Uncharacterized protein (ADAM9) in Gallus gallus

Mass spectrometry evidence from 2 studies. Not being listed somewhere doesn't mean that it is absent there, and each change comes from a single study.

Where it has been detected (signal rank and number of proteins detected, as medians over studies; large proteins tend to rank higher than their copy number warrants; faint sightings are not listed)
brain [#4300 of 6300 (1 study)]

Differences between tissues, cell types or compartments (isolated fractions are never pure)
Gallus gallus embryo cells; migrasomes (collagen) vs cell body: 2.7x higher (n=3)
Gallus gallus embryo cells; migrasomes (trypsin) vs cell body: 2.3x higher (n=2)